Seminal fluid protein 78E, isoform B (Sfp78E) in Drosophila melanogaster

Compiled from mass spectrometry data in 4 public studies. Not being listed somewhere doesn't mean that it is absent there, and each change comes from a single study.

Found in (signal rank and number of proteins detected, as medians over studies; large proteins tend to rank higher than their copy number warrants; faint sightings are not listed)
* male accessory gland  no. 57 of 1500 (1 study)
* female reproductive tract  no. 110 of 1700 (1 study)
* whole body  no. 920 of 4300 (2 studies, 910 to 930)

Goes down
* P. entomophila infection (6 h) vs uninfected [dissected guts of adult male Drosophila melanogaster]: 3.1-fold (n=5)